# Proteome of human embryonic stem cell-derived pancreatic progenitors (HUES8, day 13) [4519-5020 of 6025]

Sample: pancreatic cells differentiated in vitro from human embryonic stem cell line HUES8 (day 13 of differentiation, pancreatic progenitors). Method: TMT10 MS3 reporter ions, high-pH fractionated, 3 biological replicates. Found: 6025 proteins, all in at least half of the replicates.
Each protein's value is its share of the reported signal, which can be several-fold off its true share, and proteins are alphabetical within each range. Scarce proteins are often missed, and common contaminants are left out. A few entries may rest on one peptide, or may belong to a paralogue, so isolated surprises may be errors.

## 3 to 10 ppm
symbol	accession	protein_name
ABCB10	Q9NRK6	ATP-binding cassette sub-family B member 10, mitochondrial
ABI2	Q9NYB9	Abl interactor 2
ACAD10	Q6JQN1	Acyl-CoA dehydrogenase family member 10
ACBD6	Q9BR61	Acyl-CoA-binding domain-containing protein 6
ACOT8	O14734	Acyl-coenzyme A thioesterase 8
ACP6	Q9NPH0	Lysophosphatidic acid phosphatase type 6
AFAP1	Q8N556	Actin filament-associated protein 1
AFTPH	Q6ULP2	Aftiphilin
AGPAT4	Q9NRZ5	1-acyl-sn-glycerol-3-phosphate acyltransferase delta
AGPAT6	AGPAT6	
AGTPBP1	Q9UPW5	Cytosolic carboxypeptidase 1
AHDC1	Q5TGY3	Transcription factor Gibbin
AHR	P35869	Aryl hydrocarbon receptor
AKAP7	AKAP7	
ALKBH4	Q9NXW9	Alpha-ketoglutarate-dependent dioxygenase alkB homolog 4
AMACR	Q9UHK6	Alpha-methylacyl-CoA racemase
AMT	P48728	Aminomethyltransferase, mitochondrial
ANAPC10	Q9UM13	Anaphase-promoting complex subunit 10
ANKRD49	Q8WVL7	Ankyrin repeat domain-containing protein 49
ANKRD50	Q9ULJ7	Ankyrin repeat domain-containing protein 50
ANKRD52	Q8NB46	Serine/threonine-protein phosphatase 6 regulatory ankyrin repeat subunit C
ANKRD54	Q6NXT1	Ankyrin repeat domain-containing protein 54
ANO10	Q9NW15	Anoctamin-10
AP1S1	P61966	AP-1 complex subunit sigma-1A
AP4S1	Q9Y587	AP-4 complex subunit sigma-1
APOBEC3F	Q8IUX4	DNA dC->dU-editing enzyme APOBEC-3F
ARFGEF3	Q5TH69	Brefeldin A-inhibited guanine nucleotide-exchange protein 3
ARMCX1	Q9P291	Armadillo repeat-containing X-linked protein 1
ARRB2	P32121	Beta-arrestin-2
ASAP1	Q9ULH1	Arf-GAP with SH3 domain, ANK repeat and PH domain-containing protein 1
ATAD2	Q6PL18	ATPase family AAA domain-containing protein 2
ATAD2B	Q9ULI0	ATPase family AAA domain-containing protein 2B
ATP5SL	ATP5SL	
ATP6AP1	Q15904	V-type proton ATPase subunit S1
ATP6V0A2	Q9Y487	V-type proton ATPase 116 kDa subunit a 2
ATXN3	P54252	Ataxin-3
B3GALTL	B3GALTL	
B4GALT5	O43286	Beta-1,4-galactosyltransferase 5
BACH1	O14867	Transcription regulator protein BACH1
BAD	Q92934	Bcl2-associated agonist of cell death
BCKDK	O14874	Branched-chain alpha-ketoacid dehydrogenase kinase
BECN1	Q14457	Beclin-1
BLOC1S3	Q6QNY0	Biogenesis of lysosome-related organelles complex 1 subunit 3
BLOC1S4	Q9NUP1	Biogenesis of lysosome-related organelles complex 1 subunit 4
BNIP2	Q12982	BCL2/adenovirus E1B 19 kDa protein-interacting protein 2
BOD1	Q96IK1	Biorientation of chromosomes in cell division protein 1
BRD8	Q9H0E9	Bromodomain-containing protein 8
BRMS1	Q9HCU9	Breast cancer metastasis-suppressor 1
C10orf76	C10orf76	
C14orf119	Q9NWQ9	Uncharacterized protein C14orf119
C14orf2	C14orf2	
C15orf57	C15orf57	
C18orf8	C18orf8	
C1orf174	Q8IYL3	UPF0688 protein C1orf174
C2orf76	Q3KRA6	UPF0538 protein C2orf76
CALCOCO1	Q9P1Z2	Calcium-binding and coiled-coil domain-containing protein 1
CARD10	Q9BWT7	Caspase recruitment domain-containing protein 10
CARD11	Q9BXL7	Caspase recruitment domain-containing protein 11
CASP2	P42575	Caspase-2
CBX8	Q9HC52	Chromobox protein homolog 8
CCDC117	Q8IWD4	Coiled-coil domain-containing protein 117
CCDC85C	A6NKD9	Coiled-coil domain-containing protein 85C
CCNA2	P20248	Cyclin-A2
CCNYL1	Q8N7R7	Cyclin-Y-like protein 1
CD81	P60033	CD81 antigen
CDC42BPG	Q6DT37	Serine/threonine-protein kinase MRCK gamma
CDH6	P55285	Cadherin-6
CDK17	Q00537	Cyclin-dependent kinase 17
CDKAL1	Q5VV42	Threonylcarbamoyladenosine tRNA methylthiotransferase
CHAF1B	Q13112	Chromatin assembly factor 1 subunit B
CHCHD1	Q96BP2	Small ribosomal subunit protein mS37
CHM	P24386	Rab proteins geranylgeranyltransferase component A 1
CHPF	Q8IZ52	Chondroitin sulfate synthase 2
CIT	O14578	Citron Rho-interacting kinase
CLCC1	Q96S66	Chloride channel CLIC-like protein 1
CLK1	P49759	Dual specificity protein kinase CLK1
CLTCL1	P53675	Clathrin heavy chain 2
CMBL	Q96DG6	Carboxymethylenebutenolidase homolog
CMC2	Q9NRP2	COX assembly mitochondrial protein 2 homolog
CMIP	Q8IY22	C-Maf-inducing protein
CNOT11	Q9UKZ1	CCR4-NOT transcription complex subunit 11
CNOT8	Q9UFF9	CCR4-NOT transcription complex subunit 8
CNTRL	Q7Z7A1	Centriolin
COMMD1	Q8N668	COMM domain-containing protein 1
COQ5	Q5HYK3	2-methoxy-6-polyprenyl-1,4-benzoquinol methylase, mitochondrial
COQ7	Q99807	NADPH-dependent 3-demethoxyubiquinone 3-hydroxylase, mitochondrial
COX19	Q49B96	Cytochrome c oxidase assembly protein COX19
COX20	Q5RI15	Cytochrome c oxidase assembly protein COX20, mitochondrial
CRYM	Q14894	Ketimine reductase mu-crystallin
CSNK1E	P49674	Casein kinase I isoform epsilon
CTAGE5	CTAGE5	
CXXC1	Q9P0U4	CXXC-type zinc finger protein 1
CYP20A1	Q6UW02	Cytochrome P450 20A1
DAD1	P61803	Dolichyl-diphosphooligosaccharide--protein glycosyltransferase subunit DAD1
DBNDD1	Q9H9R9	Dysbindin domain-containing protein 1
DCDC2	Q9UHG0	Doublecortin domain-containing protein 2
DDHD2	O94830	Triacylglycerol hydrolase DDHD2
DDX28	Q9NUL7	Probable ATP-dependent RNA helicase DDX28
DDX31	Q9H8H2	ATP-dependent DNA helicase DDX31
DGCR8	Q8WYQ5	Microprocessor complex subunit DGCR8
DKFZp686L0695	DKFZp686L0695	Uncharacterized protein DKFZp686L0695
DMD	P11532	Dystrophin
DMXL1	Q9Y485	DmX-like protein 1
DNAJB12	Q9NXW2	DnaJ homolog subfamily B member 12
DNAJB2	P25686	DnaJ homolog subfamily B member 2
DNAJC16	Q9Y2G8	DnaJ homolog subfamily C member 16
DOCK5	Q9H7D0	Dedicator of cytokinesis protein 5
DOK1	Q99704	Docking protein 1
DSN1	Q9H410	Kinetochore-associated protein DSN1 homolog
DTNA	Q9Y4J8	Dystrobrevin alpha
DUS2	Q9NX74	tRNA-dihydrouridine(20) synthase [NAD(P)+]-like
DUS3L	Q96G46	tRNA-dihydrouridine(47) synthase [NAD(P)(+)]-like
E2F4	Q16254	Transcription factor E2F4
ECD	O95905	Protein ecdysoneless homolog
ECT2	Q9H8V3	Protein ECT2
EHHADH	Q08426	Peroxisomal bifunctional enzyme
ELP4	Q96EB1	Elongator complex protein 4
ELP5	Q8TE02	Elongator complex protein 5
EOGT	Q5NDL2	EGF domain-specific O-linked N-acetylglucosamine transferase
EP400	Q96L91	E1A-binding protein p400
EPHB2	P29323	Ephrin type-B receptor 2
EPS8	Q12929	Epidermal growth factor receptor kinase substrate 8
EPT1	EPT1	
ERCC3	P19447	General transcription and DNA repair factor IIH helicase/translocase subunit XPB
ERI1	Q8IV48	3'-5' exoribonuclease 1
ERICH5	Q6P6B1	Glutamate-rich protein 5
ERO1LB	ERO1LB	
ETNK1	Q9HBU6	Ethanolamine kinase 1
EXOSC3	Q9NQT5	Exosome complex component RRP40
EZH2	Q15910	Histone-lysine N-methyltransferase EZH2
FAM177A1	Q8N128	Protein FAM177A1
FAM60A	FAM60A	
FAM76B	Q5HYJ3	Protein FAM76B
FAM96A	FAM96A	
FAT1	Q14517	Protocadherin Fat 1
FBXO38	Q6PIJ6	F-box only protein 38
FBXO7	Q9Y3I1	F-box only protein 7
FBXW8	Q8N3Y1	F-box/WD repeat-containing protein 8
FCGRT	P55899	IgG receptor FcRn large subunit p51
FLRT2	O43155	Leucine-rich repeat transmembrane protein FLRT2
FLVCR1	Q9Y5Y0	Choline/ethanolamine transporter FLVCR1
FRA10AC1	Q70Z53	Protein FRA10AC1
FREM2	Q5SZK8	FRAS1-related extracellular matrix protein 2
FRMD8	Q9BZ67	FERM domain-containing protein 8
FTSJ1	Q9UET6	tRNA (cytidine(32)/guanosine(34)-2'-O)-methyltransferase
GAN	Q9H2C0	Gigaxonin
GATA4	P43694	Transcription factor GATA-4
GATA6	Q92908	Transcription factor GATA-6
GCOM1	GCOM1	
GEMIN7	Q9H840	Gem-associated protein 7
GGCX	P38435	Vitamin K-dependent gamma-carboxylase
GHITM	Q9H3K2	Growth hormone-inducible transmembrane protein
GMNN	O75496	Geminin
GNAI1	P63096	Guanine nucleotide-binding protein G(i) subunit alpha-1
GNG10	P50151	Guanine nucleotide-binding protein G(I)/G(S)/G(O) subunit gamma-10
GNPDA2	Q8TDQ7	Glucosamine-6-phosphate deaminase 2
GOLGA1	Q92805	Golgin subfamily A member 1
GP2	P55259	Pancreatic secretory granule membrane major glycoprotein GP2
GPC3	P51654	Glypican-3
GPR107	Q5VW38	Protein GPR107
GPX7	Q96SL4	Glutathione peroxidase 7
GRB7	Q14451	Growth factor receptor-bound protein 7
GRPEL2	Q8TAA5	GrpE protein homolog 2, mitochondrial
GTF2H2C	Q6P1K8	General transcription factor IIH subunit 2-like protein
GTF2H4	Q92759	General transcription factor IIH subunit 4
HAUS1	Q96CS2	HAUS augmin-like complex subunit 1
HAUS6	Q7Z4H7	HAUS augmin-like complex subunit 6
HDAC3	O15379	Histone deacetylase 3
HDAC7	Q8WUI4	Histone deacetylase 7
HDAC8	Q9BY41	Histone deacetylase 8
HECTD3	Q5T447	E3 ubiquitin-protein ligase HECTD3
HIC2	Q96JB3	Hypermethylated in cancer 2 protein
HIRA	P54198	Protein HIRA
HMG20B	Q9P0W2	SWI/SNF-related matrix-associated actin-dependent regulator of chromatin subfamily E member 1-related
HMMR	O75330	Hyaluronan mediated motility receptor
HNF1B	P35680	Hepatocyte nuclear factor 1-beta
HNF4A	P41235	Hepatocyte nuclear factor 4-alpha
HPGD	P15428	15-hydroxyprostaglandin dehydrogenase [NAD(+)]
HPS6	Q86YV9	BLOC-2 complex member HPS6
IBA57	Q5T440	Iron-sulfur cluster assembly factor IBA57, mitochondrial
ICA1	Q05084	Islet cell autoantigen 1
IFT81	Q8WYA0	Intraflagellar transport protein 81 homolog
INADL	INADL	
INPP5B	P32019	Type II inositol 1,4,5-trisphosphate 5-phosphatase
IQSEC1	Q6DN90	IQ motif and SEC7 domain-containing protein 1
IRF6	O14896	Interferon regulatory factor 6
IRS1	P35568	Insulin receptor substrate 1
ITPK1	Q13572	Inositol-tetrakisphosphate 1-kinase
ITPKC	Q96DU7	Inositol-trisphosphate 3-kinase C
ITSN2	Q9NZM3	Intersectin-2
KCTD21	Q4G0X4	BTB/POZ domain-containing protein KCTD21
KCTD5	Q9NXV2	BTB/POZ domain-containing protein KCTD5
KDM4A	O75164	Lysine-specific demethylase 4A
KDM4B	O94953	Lysine-specific demethylase 4B
KDM6A	O15550	Lysine-specific demethylase 6A
KDSR	Q06136	3-ketodihydrosphingosine reductase
KIAA0101	KIAA0101	KIAA0101
KIAA2013	Q8IYS2	Uncharacterized protein KIAA2013
KIF16B	Q96L93	Kinesin-like protein KIF16B
KIF20A	O95235	Kinesin-like protein KIF20A
KIF27	Q86VH2	Kinesin-like protein KIF27
KIFAP3	Q92845	Kinesin-associated protein 3
KLHDC4	Q8TBB5	Kelch domain-containing protein 4
KSR1	Q8IVT5	Kinase suppressor of Ras 1
KTI12	Q96EK9	Protein KTI12 homolog
LAGE3	Q14657	EKC/KEOPS complex subunit LAGE3
LCLAT1	Q6UWP7	Lysocardiolipin acyltransferase 1
LDLR	P01130	Low-density lipoprotein receptor
LEMD3	Q9Y2U8	Inner nuclear membrane protein Man1
LIN7A	O14910	Protein lin-7 homolog A
LIPA	P38571	Lysosomal acid lipase/cholesteryl ester hydrolase
LLPH	Q9BRT6	Protein LLP homolog
LNP	LNP	
LNPEP	Q9UIQ6	Leucyl-cystinyl aminopeptidase
LOH12CR1	LOH12CR1	
LRIF1	Q5T3J3	Ligand-dependent nuclear receptor-interacting factor 1
LXN	Q9BS40	Latexin
LZTS2	Q9BRK4	Leucine zipper putative tumor suppressor 2
MADD	Q8WXG6	MAP kinase-activating death domain protein
MAPKAPK5	Q8IW41	MAP kinase-activated protein kinase 5
MARC1	MARC1	
MFF	Q9GZY8	Mitochondrial fission factor
MICAL3	Q7RTP6	[F-actin]-monooxygenase MICAL3
MICU2	Q8IYU8	Calcium uptake protein 2, mitochondrial
MIF4GD	A9UHW6	MIF4G domain-containing protein
MINK1	Q8N4C8	Misshapen-like kinase 1
MLST8	Q9BVC4	Target of rapamycin complex subunit LST8
MLYCD	O95822	Malonyl-CoA decarboxylase, mitochondrial
MOB2	Q70IA6	MOB kinase activator 2
MRC2	Q9UBG0	C-type mannose receptor 2
MRFAP1	Q9Y605	MORF4 family-associated protein 1
MRGBP	Q9NV56	MRG/MORF4L-binding protein
MRPL10	Q7Z7H8	Large ribosomal subunit protein uL10m
MRPL2	Q5T653	Large ribosomal subunit protein uL2m
MRPL35	Q9NZE8	Large ribosomal subunit protein bL35m
MRPL42	Q9Y6G3	Large ribosomal subunit protein mL42
MRPS10	P82664	Small ribosomal subunit protein uS10m
MRPS12	O15235	Small ribosomal subunit protein uS12m
MSRA	Q9UJ68	Mitochondrial peptide methionine sulfoxide reductase
MTIF2	P46199	Translation initiation factor IF-2, mitochondrial
MTMR12	Q9C0I1	Myotubularin-related protein 12
MTMR14	Q8NCE2	Phosphatidylinositol-3,5-bisphosphate 3-phosphatase MTMR14
MVB12A	Q96EY5	Multivesicular body subunit 12A
MYO5A	Q9Y4I1	Unconventional myosin-Va
N4BP1	O75113	NEDD4-binding protein 1
N4BP2	Q86UW6	NEDD4-binding protein 2
NAA16	Q6N069	N-alpha-acetyltransferase 16, NatA auxiliary subunit
NAA30	Q147X3	N-alpha-acetyltransferase 30
NAA38	Q9BRA0	N-alpha-acetyltransferase 38, NatC auxiliary subunit
NAALADL2	Q58DX5	Inactive N-acetylated-alpha-linked acidic dipeptidase-like protein 2
NBEAL1	Q6ZS30	Neurobeachin-like protein 1
NCEH1	Q6PIU2	Neutral cholesterol ester hydrolase 1
NDC1	Q9BTX1	Nucleoporin NDC1
NDE1	Q9NXR1	Nuclear distribution protein nudE homolog 1
NDUFB3	O43676	NADH dehydrogenase [ubiquinone] 1 beta subcomplex subunit 3
NEDD4	P46934	E3 ubiquitin-protein ligase NEDD4
NFATC2IP	Q8NCF5	NFATC2-interacting protein
NMNAT1	Q9HAN9	Nicotinamide/nicotinic acid mononucleotide adenylyltransferase 1
NOL8	Q76FK4	Nucleolar protein 8
NOMO1	Q15155	BOS complex subunit NOMO1
NRBF2	Q96F24	Nuclear receptor-binding factor 2
NSL1	Q96IY1	Kinetochore-associated protein NSL1 homolog
NSRP1	Q9H0G5	Nuclear speckle splicing regulatory protein 1
NSUN4	Q96CB9	5-cytosine rRNA methyltransferase NSUN4
OLFM1	Q99784	Noelin
ORC5	O43913	Origin recognition complex subunit 5
OSBPL10	Q9BXB5	Oxysterol-binding protein-related protein 10
OTUD4	Q01804	OTU domain-containing protein 4
PACS2	Q86VP3	Phosphofurin acidic cluster sorting protein 2
PAK1IP1	Q9NWT1	p21-activated protein kinase-interacting protein 1
PARG	Q86W56	Poly(ADP-ribose) glycohydrolase
PBK	Q96KB5	Lymphokine-activated killer T-cell-originated protein kinase
PCF11	O94913	Pre-mRNA cleavage complex 2 protein Pcf11
PCNT	O95613	Pericentrin
PCTP	Q9UKL6	Phosphatidylcholine transfer protein
PDF	Q9HBH1	Peptide deformylase, mitochondrial
PDLIM2	Q96JY6	PDZ and LIM domain protein 2
PDRG1	Q9NUG6	p53 and DNA damage-regulated protein 1
PFKFB2	O60825	6-phosphofructo-2-kinase/fructose-2,6-bisphosphatase 2
PHACTR2	O75167	Phosphatase and actin regulator 2
PIAS4	Q8N2W9	E3 SUMO-protein ligase PIAS4
PIK3R2	O00459	Phosphatidylinositol 3-kinase regulatory subunit beta
PKN1	Q16512	Serine/threonine-protein kinase N1
PLGRKT	Q9HBL7	Plasminogen receptor (KT)
PLXNB1	O43157	Plexin-B1
PNPLA8	Q9NP80	Calcium-independent phospholipase A2-gamma
POLE	Q07864	DNA polymerase epsilon catalytic subunit A
POU5F1	Q01860	POU domain, class 5, transcription factor 1
PPAN	Q9NQ55	Suppressor of SWI4 1 homolog
PPAPDC2	PPAPDC2	
PPP1R9A	Q9ULJ8	Neurabin-1
PPP3CB	P16298	Serine/threonine-protein phosphatase 2B catalytic subunit beta isoform
PRKCZ	Q05513	Protein kinase C zeta type
PROSER2	Q86WR7	Proline and serine-rich protein 2
PROX1	Q92786	Prospero homeobox protein 1
PRPF18	Q99633	Pre-mRNA-splicing factor 18
PRR12	Q9ULL5	Proline-rich protein 12
PRSS2	P07478	Trypsin-2
PRSS23	O95084	Serine protease 23
PSMG1	O95456	Proteasome assembly chaperone 1
PYCARD	Q9ULZ3	Apoptosis-associated speck-like protein containing a CARD
QRSL1	Q9H0R6	Glutamyl-tRNA(Gln) amidotransferase subunit A, mitochondrial
QSER1	Q2KHR3	Glutamine and serine-rich protein 1
QSOX1	O00391	Sulfhydryl oxidase 1
R3HCC1L	Q7Z5L2	Coiled-coil domain-containing protein R3HCC1L
RAB12	Q6IQ22	Ras-related protein Rab-12
RAB24	Q969Q5	Ras-related protein Rab-24
RAB27B	O00194	Ras-related protein Rab-27B
RAB32	Q13637	Ras-related protein Rab-32
RAB33B	Q9H082	Ras-related protein Rab-33B
RAB3IP	Q96QF0	Rab-3A-interacting protein
RABEPK	Q7Z6M1	Rab9 effector protein with kelch motifs
RABGAP1L	RABGAP1L	
RABIF	P47224	Guanine nucleotide exchange factor MSS4
RAI1	Q7Z5J4	Retinoic acid-induced protein 1
RALGAPA2	Q2PPJ7	Ral GTPase-activating protein subunit alpha-2
RAPGEF2	Q9Y4G8	Rap guanine nucleotide exchange factor 2
RASAL2	Q9UJF2	Ras GTPase-activating protein nGAP
RASSF4	Q9H2L5	Ras association domain-containing protein 4
RAVER2	Q9HCJ3	Ribonucleoprotein PTB-binding 2
RC3H1	Q5TC82	Roquin-1
RDH13	Q8NBN7	Retinol dehydrogenase 13
RECQL5	O94762	ATP-dependent DNA helicase Q5
REEP3	Q6NUK4	Receptor expression-enhancing protein 3
RELL1	Q8IUW5	RELT-like protein 1
RHOT1	Q8IXI2	Mitochondrial Rho GTPase 1
RICTOR	Q6R327	Rapamycin-insensitive companion of mTOR
RMND1	Q9NWS8	Required for meiotic nuclear division protein 1 homolog
RMND5A	Q9H871	E3 ubiquitin-protein transferase RMND5A
RND3	P61587	Rho-related GTP-binding protein RhoE
RNF126	Q9BV68	E3 ubiquitin-protein ligase RNF126
RNF219	RNF219	
RNF220	Q5VTB9	E3 ubiquitin-protein ligase RNF220
RNF25	Q96BH1	E3 ubiquitin-protein ligase RNF25
RNF31	Q96EP0	E3 ubiquitin-protein ligase RNF31
ROR2	Q01974	Tyrosine-protein kinase transmembrane receptor ROR2
RPL7L1	Q6DKI1	Ribosomal protein uL30-like
RPP25L	Q8N5L8	Ribonuclease P protein subunit p25-like protein
RPS6KB1	P23443	Ribosomal protein S6 kinase beta-1
RRAGC	Q9HB90	Ras-related GTP-binding protein C
RREB1	Q92766	Ras-responsive element-binding protein 1
RTN4IP1	Q8WWV3	NAD(P)H oxidoreductase RTN4IP1, mitochondrial
RXRB	P28702	Retinoic acid receptor RXR-beta
SBF1	O95248	Myotubularin-related protein 5
SCD5	Q86SK9	Stearoyl-CoA desaturase 5
SCO2	O43819	Protein SCO2 homolog, mitochondrial
SDSL	Q96GA7	Serine dehydratase-like
SELM	SELM	
SELO	SELO	
SEPTIN3	Q9UH03	Neuronal-specific septin-3
SERPINI1	Q99574	Neuroserpin
SESTD1	Q86VW0	SEC14 domain and spectrin repeat-containing protein 1
SETD2	Q9BYW2	Histone-lysine N-methyltransferase SETD2
SFT2D2	O95562	Vesicle transport protein SFT2B
SGTB	Q96EQ0	Small glutamine-rich tetratricopeptide repeat-containing protein beta
SHARPIN	Q9H0F6	Sharpin
SIAE	Q9HAT2	Sialate O-acetylesterase
SIRT5	Q9NXA8	NAD-dependent protein deacylase sirtuin-5, mitochondrial
SIRT6	Q8N6T7	NAD-dependent protein deacylase sirtuin-6
SLC12A9	Q9BXP2	Solute carrier family 12 member 9
SLC16A1	P53985	Monocarboxylate transporter 1
SLC1A5	Q15758	Neutral amino acid transporter B(0)
SMAP2	Q8WU79	Stromal membrane-associated protein 2
SMC6	Q96SB8	Structural maintenance of chromosomes protein 6
SMEK2	SMEK2	
SMG7	Q92540	Nonsense-mediated mRNA decay factor SMG7
SMG9	Q9H0W8	Nonsense-mediated mRNA decay factor SMG9
SMIM20	Q8N5G0	Small integral membrane protein 20
SMPD1	P17405	Sphingomyelin phosphodiesterase
SMYD3	Q9H7B4	Histone-lysine N-methyltransferase SMYD3
SNAPIN	O95295	SNARE-associated protein Snapin
SNTB2	Q13425	Beta-2-syntrophin
SNUPN	O95149	Snurportin-1
SNX24	Q9Y343	Sorting nexin-24
SNX33	Q8WV41	Sorting nexin-33
SORL1	Q92673	Sortilin-related receptor
SOS1	Q07889	Son of sevenless homolog 1
SOX17	Q9H6I2	Transcription factor SOX-17
SOX4	Q06945	Transcription factor SOX-4
SP4	Q02446	Transcription factor Sp4
SPAG1	Q07617	Sperm-associated antigen 1
SPATA5L1	SPATA5L1	
SPG21	Q9NZD8	Maspardin
SPG7	Q9UQ90	Mitochondrial inner membrane m-AAA protease component paraplegin
SPNS1	Q9H2V7	Protein spinster homolog 1
SPRYD7	Q5W111	SPRY domain-containing protein 7
SRFBP1	Q8NEF9	Serum response factor-binding protein 1
SSBP2	P81877	Single-stranded DNA-binding protein 2
ST14	Q9Y5Y6	Suppressor of tumorigenicity 14 protein
STAT6	P42226	Signal transducer and activator of transcription 6
STOM	P27105	Stomatin
SULF1	Q8IWU6	Extracellular sulfatase Sulf-1
SUN1	O94901	SUN domain-containing protein 1
SURF1	Q15526	Surfeit locus protein 1
SYF2	O95926	Pre-mRNA-splicing factor SYF2
SYNGR2	O43760	Synaptogyrin-2
SYPL1	Q16563	Synaptophysin-like protein 1
SYVN1	Q86TM6	E3 ubiquitin-protein ligase synoviolin
TAF12	Q16514	Transcription initiation factor TFIID subunit 12
TAMM41	Q96BW9	Phosphatidate cytidylyltransferase, mitochondrial
TBC1D22B	Q9NU19	TBC1 domain family member 22B
TBC1D24	Q9ULP9	TBC1 domain family member 24
TBL1X	O60907	F-box-like/WD repeat-containing protein TBL1X
TCF12	Q99081	Transcription factor 12
TCF20	Q9UGU0	Transcription factor 20
TCF3	P15923	Transcription factor E2-alpha
TCP11L1	Q9NUJ3	T-complex protein 11-like protein 1
TDRD3	Q9H7E2	Tudor domain-containing protein 3
TDRKH	Q9Y2W6	Tudor and KH domain-containing protein
TEX264	Q9Y6I9	Testis-expressed protein 264
TFB1M	Q8WVM0	Dimethyladenosine transferase 1, mitochondrial
THNSL1	Q8IYQ7	Threonine synthase-like 1
THY1	P04216	Thy-1 membrane glycoprotein
TIMM23	O14925	Mitochondrial import inner membrane translocase subunit Tim23
TJP3	O95049	Tight junction protein ZO-3
TMEM126A	Q9H061	Transmembrane protein 126A
TMEM184C	Q9NVA4	Transmembrane protein 184C
TMEM230	Q96A57	Transmembrane protein 230
TMEM245	Q9H330	Transmembrane protein 245
TMEM33	P57088	Transmembrane protein 33
TMEM55B	TMEM55B	
TMEM63A	O94886	Mechanosensitive cation channel TMEM63A
TMEM63B	Q5T3F8	Mechanosensitive cation channel TMEM63B
TMEM87A	Q8NBN3	Transmembrane protein 87A
TNFRSF10B	O14763	Tumor necrosis factor receptor superfamily member 10B
TOP3B	O95985	DNA topoisomerase 3-beta-1
TRAPPC11	Q7Z392	Trafficking protein particle complex subunit 11
TRAPPC6A	O75865	Trafficking protein particle complex subunit 6A
TRIM3	O75382	Tripartite motif-containing protein 3
TRIM8	Q9BZR9	E3 ubiquitin-protein ligase TRIM8
TSC1	Q92574	Hamartin
TSC22D2	O75157	TSC22 domain family protein 2
TSPYL5	Q86VY4	Testis-specific Y-encoded-like protein 5
TTC21B	Q7Z4L5	Tetratricopeptide repeat protein 21B
TTC33	Q6PID6	Tetratricopeptide repeat protein 33
TTC9	Q92623	Tetratricopeptide repeat protein 9A
UBAC1	Q9BSL1	Ubiquitin-associated domain-containing protein 1
UBAP1	Q9NZ09	Ubiquitin-associated protein 1
UBASH3B	Q8TF42	Ubiquitin-associated and SH3 domain-containing protein B
UBE2B	P63146	Ubiquitin-conjugating enzyme E2 B
UBE2G2	P60604	Ubiquitin-conjugating enzyme E2 G2
UEVLD	Q8IX04	Ubiquitin-conjugating enzyme E2 variant 3
UGGT2	Q9NYU1	UDP-glucose:glycoprotein glucosyltransferase 2
UQCC1	Q9NVA1	Ubiquinol-cytochrome c reductase complex assembly factor 1
UXT	Q9UBK9	Protein UXT
VEZT	Q9HBM0	Vezatin
VGLL4	Q14135	Transcription cofactor vestigial-like protein 4
VHL	P40337	von Hippel-Lindau disease tumor suppressor
VKORC1L1	Q8N0U8	Vitamin K epoxide reductase complex subunit 1-like protein 1
VPS37A	Q8NEZ2	Vacuolar protein sorting-associated protein 37A
VPS72	Q15906	Vacuolar protein sorting-associated protein 72 homolog
VSIG1	Q86XK7	V-set and immunoglobulin domain-containing protein 1
VTI1A	Q96AJ9	Vesicle transport through interaction with t-SNAREs homolog 1A
VWA1	Q6PCB0	von Willebrand factor A domain-containing protein 1
WARS2	Q9UGM6	Tryptophan--tRNA ligase, mitochondrial
WASF3	Q9UPY6	Actin-binding protein WASF3
WDR13	Q9H1Z4	WD repeat-containing protein 13
WDR19	Q8NEZ3	WD repeat-containing protein 19
WDR46	O15213	WD repeat-containing protein 46
WDR59	Q6PJI9	GATOR2 complex protein WDR59
WDSUB1	Q8N9V3	WD repeat, SAM and U-box domain-containing protein 1
WEE1	P30291	Wee1-like protein kinase
WFDC2	Q14508	WAP four-disulfide core domain protein 2
WHSC1L1	WHSC1L1	
XIAP	P98170	E3 ubiquitin-protein ligase XIAP
XPNPEP3	Q9NQH7	Xaa-Pro aminopeptidase 3
YBEY	P58557	Endoribonuclease YbeY
YIPF6	Q96EC8	Protein YIPF6
YRDC	Q86U90	Threonylcarbamoyl-AMP synthase
ZBTB33	Q86T24	Transcriptional regulator Kaiso
ZC2HC1A	Q96GY0	Zinc finger C2HC domain-containing protein 1A
ZCRB1	Q8TBF4	Zinc finger CCHC-type and RNA-binding motif-containing protein 1
ZFP91	Q96JP5	E3 ubiquitin-protein ligase ZFP91
ZHX2	Q9Y6X8	Zinc fingers and homeoboxes protein 2
ZNF143	P52747	Zinc finger protein 143
ZNF286A	Q9HBT8	Zinc finger protein 286A
ZNF318	Q5VUA4	Zinc finger protein 318
ZNF330	Q9Y3S2	Zinc finger protein 330
ZNF444	Q8N0Y2	Zinc finger protein 444
ZNF532	Q9HCE3	Zinc finger protein 532
ZNF579	Q8NAF0	Zinc finger protein 579
ZNF608	Q9ULD9	Zinc finger protein 608
ZNF655	Q8N720	Zinc finger protein 655
ZNF706	Q9Y5V0	Zinc finger protein 706
ZNF768	Q9H5H4	Zinc finger protein 768
ZZEF1	O43149	Zinc finger ZZ-type and EF-hand domain-containing protein 1

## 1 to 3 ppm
gene	accession	protein_name
BCAP29	Q9UHQ4	B-cell receptor-associated protein 29
ELMSAN1	ELMSAN1	
ERCC6L	Q2NKX8	DNA excision repair protein ERCC-6-like
GAB1	Q13480	GRB2-associated-binding protein 1
GPRC5C	Q9NQ84	G-protein coupled receptor family C group 5 member C
KBTBD11	O94819	Kelch repeat and BTB domain-containing protein 11
LENG8	Q96PV6	Leukocyte receptor cluster member 8
MZT1	Q08AG7	Mitotic-spindle organizing protein 1
NF2	P35240	Merlin
PDLIM3	Q53GG5	PDZ and LIM domain protein 3
RBSN	Q9H1K0	Rabenosyn-5
SLC4A2	P04920	Anion exchange protein 2
TBPL1	P62380	TATA box-binding protein-like 1
TIMM17B	O60830	Mitochondrial import inner membrane translocase subunit Tim17-B
TTC39C	Q8N584	Tetratricopeptide repeat protein 39C
USP34	Q70CQ2	Ubiquitin carboxyl-terminal hydrolase 34